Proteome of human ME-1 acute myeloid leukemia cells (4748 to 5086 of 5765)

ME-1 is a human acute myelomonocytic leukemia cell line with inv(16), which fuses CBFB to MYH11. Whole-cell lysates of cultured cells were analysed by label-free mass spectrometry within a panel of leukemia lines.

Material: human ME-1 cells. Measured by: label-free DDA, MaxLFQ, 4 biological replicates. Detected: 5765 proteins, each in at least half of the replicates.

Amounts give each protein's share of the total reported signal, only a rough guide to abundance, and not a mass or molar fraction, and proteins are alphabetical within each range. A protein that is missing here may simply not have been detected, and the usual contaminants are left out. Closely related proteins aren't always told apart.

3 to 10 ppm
Symbol	Protein name
AACS	Acetoacetyl-CoA synthetase
ABCD1	ATP-binding cassette sub-family D member 1
ADAP1	Arf-GAP with dual PH domain-containing protein 1
ADGRE2	Adhesion G protein-coupled receptor E2
AGA	N(4)-(beta-N-acetylglucosaminyl)-L-asparaginase
AGPAT2	1-acyl-sn-glycerol-3-phosphate acyltransferase beta
AHCYL2	Adenosylhomocysteinase 3
AIDA	Axin interactor, dorsalization-associated protein
AKT2	RAC-beta serine/threonine-protein kinase
ALDH3B1	Aldehyde dehydrogenase family 3 member B1
ALG12	Dol-P-Man:Man(7)GlcNAc(2)-PP-Dol alpha-1,6-mannosyltransferase
ALG13	UDP-N-acetylglucosamine transferase subunit ALG13
ALG2	Alpha-1,3/1,6-mannosyltransferase ALG2
ALKBH8	tRNA (carboxymethyluridine(34)-5-O)-methyltransferase ALKBH8
AMFR	E3 ubiquitin-protein ligase AMFR
ANGPTL6	Angiopoietin-related protein 6
ANLN	Anillin
APOL2	Apolipoprotein L2
APOO	MICOS complex subunit MIC26
ARB2A	Cotranscriptional regulator ARB2A
ARID3B	AT-rich interactive domain-containing protein 3B
ARL15	ADP-ribosylation factor-like protein 15
ARL2BP	ADP-ribosylation factor-like protein 2-binding protein
ARMH3	Armadillo-like helical domain-containing protein 3
ARNT	Aryl hydrocarbon receptor nuclear translocator
ASDURF	ASNSD1 upstream open reading frame protein
ATAD5	ATPase family AAA domain-containing protein 5
ATF2	Cyclic AMP-dependent transcription factor ATF-2
ATF7IP	Activating transcription factor 7-interacting protein 1
ATG16L1	Autophagy-related protein 16-1
ATG2A	Autophagy-related protein 2 homolog A
ATG4B	Cysteine protease ATG4B
ATG5	Autophagy protein 5
ATP11C	Phospholipid-transporting ATPase IG
B3GALT6	Beta-1,3-galactosyltransferase 6
B3GNT2	N-acetyllactosaminide beta-1,3-N-acetylglucosaminyltransferase 2
B4GAT1	Beta-1,4-glucuronyltransferase 1
BAK1	Bcl-2 homologous antagonist/killer
BCL7C	B-cell CLL/lymphoma 7 protein family member C
BORCS6	BLOC-1-related complex subunit 6
BRAF	Serine/threonine-protein kinase B-raf
BRF1	Transcription factor IIIB 90 kDa subunit
BRMS1	Breast cancer metastasis-suppressor 1
BSDC1	BSD domain-containing protein 1
C12orf57	Protein C10
C3orf38	Uncharacterized protein C3orf38
CARD19	Caspase recruitment domain-containing protein 19
CASC3	Protein CASC3
CASKIN2	Caskin-2
CASP10	Caspase-10
CCNB1	G2/mitotic-specific cyclin-B1
CCNL2	Cyclin-L2
CD37	Leukocyte antigen CD37
CD38	ADP-ribosyl cyclase/cyclic ADP-ribose hydrolase 1
CDC37L1	Hsp90 co-chaperone Cdc37-like 1
CDC42BPA	Serine/threonine-protein kinase MRCK alpha
CDC42BPB	Serine/threonine-protein kinase MRCK beta
CDC45	Cell division control protein 45 homolog
CDCA7L	Cell division cycle-associated 7-like protein
CDCA8	Borealin
CENPH	Centromere protein H
CEP250	Centrosome-associated protein CEP250
CHAC2	Glutathione-specific gamma-glutamylcyclotransferase 2
CHCHD1	Small ribosomal subunit protein mS37
CHCHD5	Coiled-coil-helix-coiled-coil-helix domain-containing protein 5
CHCHD7	Coiled-coil-helix-coiled-coil-helix domain-containing protein 7
CHST14	Carbohydrate sulfotransferase 14
CHUK	Inhibitor of nuclear factor kappa-B kinase subunit alpha
CIZ1	Cip1-interacting zinc finger protein
CLDN10	Claudin-10
CLK1	Dual specificity protein kinase CLK1
COG3	Conserved oligomeric Golgi complex subunit 3
COMMD3	COMM domain-containing protein 3
COMMD7	COMM domain-containing protein 7
COX18	Cytochrome c oxidase assembly protein COX18, mitochondrial
COX19	Cytochrome c oxidase assembly protein COX19
CRACD	Capping protein-inhibiting regulator of actin dynamics
CRCP	DNA-directed RNA polymerase III subunit RPC9
CTBS	Di-N-acetylchitobiase
CYRIA	CYFIP-related Rac1 interactor A
DAB2	Disabled homolog 2
DAPK3	Death-associated protein kinase 3
DCAF11	DDB1- and CUL4-associated factor 11
DCAF16	DDB1- and CUL4-associated factor 16
DCAKD	Dephospho-CoA kinase domain-containing protein
DENND4B	DENN domain-containing protein 4B
DHX40	Probable ATP-dependent RNA helicase DHX40
DHX57	Putative ATP-dependent RNA helicase DHX57
DIS3L	DIS3-like exonuclease 1
DLGAP5	Disks large-associated protein 5
DOT1L	Histone-lysine N-methyltransferase, H3 lysine-79 specific
DPH1	2-(3-amino-3-carboxypropyl)histidine synthase subunit 1
DPH6	Diphthine--ammonia ligase
DUS1L	tRNA-dihydrouridine(16/17) synthase [NAD(P)(+)]-like
ECD	Protein ecdysoneless homolog
ECM1	Extracellular matrix protein 1
EMB	Embigin
EMC10	ER membrane protein complex subunit 10
ERF	ETS domain-containing transcription factor ERF
ERICH1	Glutamate-rich protein 1
FAM118B	Protein FAM118B
FAM234A	Protein FAM234A
FAM241A	Uncharacterized protein FAM241A
FBXL6	F-box/LRR-repeat protein 6
FBXO30	F-box only protein 30
FBXO4	F-box only protein 4
FERMT1	Fermitin family homolog 1
FMNL2	Formin-like protein 2
FSAF1	40S small subunit processome assembly factor 1
FUT4	Alpha-(1,3)-fucosyltransferase 4
FUT8	Alpha-(1,6)-fucosyltransferase
GCC2	GRIP and coiled-coil domain-containing protein 2
GFER	FAD-linked sulfhydryl oxidase ALR
GINS4	DNA replication complex GINS protein SLD5
GNA11	Guanine nucleotide-binding protein subunit alpha-11
GNB2L1	
GOLGA7	Golgin subfamily A member 7
GOSR2	Golgi SNAP receptor complex member 2
GPATCH11	G patch domain-containing protein 11
GPCPD1	Glycerophosphocholine phosphodiesterase GPCPD1
GPSM3	G-protein-signaling modulator 3
GRAMD1A	Protein Aster-A
GSE1	Genetic suppressor element 1
GTF2H3	General transcription factor IIH subunit 3
GTF2H4	General transcription factor IIH subunit 4
GUF1	Translation factor GUF1, mitochondrial
HAUS3	HAUS augmin-like complex subunit 3
HAUS5	HAUS augmin-like complex subunit 5
HGSNAT	Heparan-alpha-glucosaminide N-acetyltransferase
HIF1AN	Hypoxia-inducible factor 1-alpha inhibitor
HIRA	Protein HIRA
HMGN2	Non-histone chromosomal protein HMG-17
HSD17B7	3-keto-steroid reductase/17-beta-hydroxysteroid dehydrogenase 7
IRAK1	Interleukin-1 receptor-associated kinase 1
IRF2	Interferon regulatory factor 2
ITFG2	KICSTOR complex protein ITFG2
ITPK1	Inositol-tetrakisphosphate 1-kinase
ITSN1	Intersectin-1
JUNB	Transcription factor JunB
KANSL1	KAT8 regulatory NSL complex subunit 1
KAT2A	Histone acetyltransferase KAT2A
KDM6A/UTY	Lysine-specific demethylase 6A
KYNU	Kynureninase
L3MBTL2	Lethal(3)malignant brain tumor-like protein 2
L3MBTL3	Lethal(3)malignant brain tumor-like protein 3
LETMD1	LETM1 domain-containing protein 1
LGALS8	Galectin-8
LPGAT1	Acyl-CoA:lysophosphatidylglycerol acyltransferase 1
LRRC20	Leucine-rich repeat-containing protein 20
LXN	Latexin
LYST	Lysosomal-trafficking regulator
MAN2A2	Alpha-mannosidase 2x
MAP4K2	Mitogen-activated protein kinase kinase kinase kinase 2
MAP4K5	Mitogen-activated protein kinase kinase kinase kinase 5
MAPK8/MAPK10	Mitogen-activated protein kinase 8
MARS2	Methionine--tRNA ligase, mitochondrial
MED20	Mediator of RNA polymerase II transcription subunit 20
MED25	Mediator of RNA polymerase II transcription subunit 25
MED28	Mediator of RNA polymerase II transcription subunit 28
MED29	Mediator of RNA polymerase II transcription subunit 29
MED9	Mediator of RNA polymerase II transcription subunit 9
MEF2C	Myocyte-specific enhancer factor 2C
METAP1D	Methionine aminopeptidase 1D, mitochondrial
MFN1	Mitofusin-1
MGAT1	Alpha-1,3-mannosyl-glycoprotein 2-beta-N-acetylglucosaminyltransferase
MICU2	Calcium uptake protein 2, mitochondrial
MIEF1	Mitochondrial dynamics protein MIEF1
MITD1	MIT domain-containing protein 1
MKLN1	Muskelin
MLLT3	Protein AF-9
MOCS3	Adenylyltransferase and sulfurtransferase MOCS3
MRPL33	Large ribosomal subunit protein bL33m
MRPL35	Large ribosomal subunit protein bL35m
MRTFA	Myocardin-related transcription factor A
MTMR3	Phosphatidylinositol-3,5-bisphosphate 3-phosphatase MTMR3
MYH7B	Myosin-7B
MYL6B	Myosin light chain 6B
MYO1E	Unconventional myosin-Ie
N4BP1	NEDD4-binding protein 1
NAA35	N-alpha-acetyltransferase 35, NatC auxiliary subunit
NAF1	H/ACA ribonucleoprotein complex non-core subunit NAF1
NCK2	Cytoplasmic protein NCK2
NDUFA11	NADH dehydrogenase [ubiquinone] 1 alpha subcomplex subunit 11
NEPRO	Nucleolus and neural progenitor protein
NEU1	Sialidase-1
NFIX	Nuclear factor 1 X-type
NFKBIA	NF-kappa-B inhibitor alpha
NFU1	NFU1 iron-sulfur cluster scaffold homolog, mitochondrial
NFX1	Transcriptional repressor NF-X1
NISCH	Nischarin
NKAP	NF-kappa-B-activating protein
NMNAT1	Nicotinamide/nicotinic acid mononucleotide adenylyltransferase 1
NMT2	Glycylpeptide N-tetradecanoyltransferase 2
NPC1	NPC intracellular cholesterol transporter 1
NSL1	Kinetochore-associated protein NSL1 homolog
NUBPL	Iron-sulfur cluster transfer protein NUBPL
NUF2	Kinetochore protein Nuf2
OAS2	2'-5'-oligoadenylate synthase 2
OBSL1	Obscurin-like protein 1
OGFOD3	2-oxoglutarate and iron-dependent oxygenase domain-containing protein 3
OSBPL3	Oxysterol-binding protein-related protein 3
OXCT1	Succinyl-CoA:3-ketoacid coenzyme A transferase 1, mitochondrial
PACC1	Proton-activated chloride channel
PALM	Paralemmin-1
PAPOLG	Poly(A) polymerase gamma
PARG	Poly(ADP-ribose) glycohydrolase
PARP14	Protein mono-ADP-ribosyltransferase PARP14
PARP2	Poly [ADP-ribose] polymerase 2
PARP4	Protein mono-ADP-ribosyltransferase PARP4
PCGF6	Polycomb group RING finger protein 6
PI4K2A	Phosphatidylinositol 4-kinase type 2-alpha
PIAS4	E3 SUMO-protein ligase PIAS4
PIKFYVE	1-phosphatidylinositol 3-phosphate 5-kinase
PIP4K2C	Phosphatidylinositol 5-phosphate 4-kinase type-2 gamma
PKMYT1	Membrane-associated tyrosine- and threonine-specific cdc2-inhibitory kinase
PNPLA2	Patatin-like phospholipase domain-containing protein 2
PODXL	Podocalyxin
POLE4	DNA polymerase epsilon subunit 4
POLR2M	DNA-directed RNA polymerase II subunit GRINL1A, isoforms 4/5
POMK	Protein O-mannose kinase
PPT2	Lysosomal thioesterase PPT2
PRC1	Protein regulator of cytokinesis 1
PREPL	Prolyl endopeptidase-like
PRR12	Proline-rich protein 12
PRUNE1	Exopolyphosphatase PRUNE1
PSMG3	Proteasome assembly chaperone 3
PTK2	Focal adhesion kinase 1
PTPN18	Tyrosine-protein phosphatase non-receptor type 18
PYURF	Protein preY, mitochondrial
QSOX2	Sulfhydryl oxidase 2
RAB13	Ras-related protein Rab-13
RAB22A	Ras-related protein Rab-22A
RAB24	Ras-related protein Rab-24
RAB27B	Ras-related protein Rab-27B
RAB37	Ras-related protein Rab-37
RAB38	Ras-related protein Rab-38
RAB3A	Ras-related protein Rab-3A
RAB3C	Ras-related protein Rab-3C
RAB4B	Ras-related protein Rab-4B
RABGEF1	Rab5 GDP/GTP exchange factor
RAD51AP1	RAD51-associated protein 1
RARS2	Probable arginine--tRNA ligase, mitochondrial
RASA3	Ras GTPase-activating protein 3
RBM45	RNA-binding protein 45
RECQL4	ATP-dependent DNA helicase Q4
RFX5	DNA-binding protein RFX5
RHEX	Regulator of hemoglobinization and erythroid cell expansion protein
RIPOR1	Rho family-interacting cell polarization regulator 1
RMDN3	Regulator of microtubule dynamics protein 3
RMND1	Required for meiotic nuclear division protein 1 homolog
RNF13	E3 ubiquitin-protein ligase RNF13
RNF170	E3 ubiquitin-protein ligase RNF170
RNF220	E3 ubiquitin-protein ligase RNF220
RNF5	E3 ubiquitin-protein ligase RNF5
ROBO2	Roundabout homolog 2
RPS6KB2	Ribosomal protein S6 kinase beta-2
RRAS	Ras-related protein R-Ras
RRM2B	Ribonucleoside-diphosphate reductase subunit M2 B
SACS	Sacsin
SBF1	Myotubularin-related protein 5
SCMH1	Polycomb protein SCMH1
SENP1	Sentrin-specific protease 1
SEPTIN8	Septin-8
SGF29	SAGA-associated factor 29
SGK3	Serine/threonine-protein kinase Sgk3
SH3BP5L	SH3 domain-binding protein 5-like
SIK3	Serine/threonine-protein kinase SIK3
SIKE1	Suppressor of IKBKE 1
SIRT1	NAD-dependent protein deacetylase sirtuin-1
SKA3	Spindle and kinetochore-associated protein 3
SLC16A10	Monocarboxylate transporter 10
SLC30A5	Proton-coupled zinc antiporter SLC30A5
SLC30A7	Zinc transporter 7
SLC35E1	Solute carrier family 35 member E1
SLC43A3	Equilibrative nucleobase transporter 1
SLC5A6	Sodium-dependent multivitamin transporter
SMYD3	Histone-lysine N-methyltransferase SMYD3
SNRNP27	U4/U6.U5 small nuclear ribonucleoprotein 27 kDa protein
SNX15	Sorting nexin-15
SPNS1	Protein spinster homolog 1
SRXN1	Sulfiredoxin-1
ST18	Suppression of tumorigenicity 18 protein
ST3GAL1	CMP-N-acetylneuraminate-beta-galactosamide-alpha-2,3-sialyltransferase 1
STAM2	Signal transducing adapter molecule 2
STAP1	Signal-transducing adaptor protein 1
STK17B	Serine/threonine-protein kinase 17B
STX17	Syntaxin-17
TAF1	Transcription initiation factor TFIID subunit 1
TAMM41	Phosphatidate cytidylyltransferase, mitochondrial
TANGO6	Transport and Golgi organization protein 6 homolog
TAPT1	Transmembrane anterior posterior transformation protein 1 homolog
TAX1BP1	Tax1-binding protein 1
TDRD3	Tudor domain-containing protein 3
TEC	Tyrosine-protein kinase Tec
THADA	tRNA (32-2'-O)-methyltransferase regulator THADA
THEMIS2	Protein THEMIS2
TIMELESS	Protein timeless homolog
TMEM131	Transmembrane protein 131
TMEM14C	Transmembrane protein 14C
TMEM245	Transmembrane protein 245
TMEM87B	Transmembrane protein 87B
TMIGD2	Transmembrane and immunoglobulin domain-containing protein 2
TNRC18	Trinucleotide repeat-containing gene 18 protein
TNRC6B	Trinucleotide repeat-containing gene 6B protein
TOR1A	Torsin-1A
TP53I3	Quinone oxidoreductase PIG3
TPM1	Tropomyosin alpha-1 chain
TRAF5	TNF receptor-associated factor 5
TRAF6	TNF receptor-associated factor 6
TRAPPC1	Trafficking protein particle complex subunit 1
TRIM41	E3 ubiquitin-protein ligase TRIM41
TRPM2	Transient receptor potential cation channel subfamily M member 2
TSC22D1	TSC22 domain family protein 1
TSEN34	tRNA-splicing endonuclease subunit Sen34
TSPAN13	Tetraspanin-13
TTK	Dual specificity protein kinase TTK
TYK2	Non-receptor tyrosine-protein kinase TYK2
UBE2A	Ubiquitin-conjugating enzyme E2 A
UBE2H	Ubiquitin-conjugating enzyme E2 H
UBL7	Ubiquitin-like protein 7
ULK3	Serine/threonine-protein kinase ULK3
VGLL4	Transcription cofactor vestigial-like protein 4
VMA22	Vacuolar ATPase assembly protein VMA22
VPS26C	Vacuolar protein sorting-associated protein 26C
VPS39	Vam6/Vps39-like protein
VPS50	Syndetin
VRK3	Serine/threonine-protein kinase VRK3
VSTM1	V-set and transmembrane domain-containing protein 1
VTI1A	Vesicle transport through interaction with t-SNAREs homolog 1A
WDR13	WD repeat-containing protein 13
WDR41	WD repeat-containing protein 41
WDR83	WD repeat domain-containing protein 83
WWOX	WW domain-containing oxidoreductase
ZBTB8OS	Protein archease
ZCRB1	Zinc finger CCHC-type and RNA-binding motif-containing protein 1
ZHX1	Zinc fingers and homeoboxes protein 1
ZNF592	Zinc finger protein 592
ZNF800	Zinc finger protein 800
ZNFX1	NFX1-type zinc finger-containing protein 1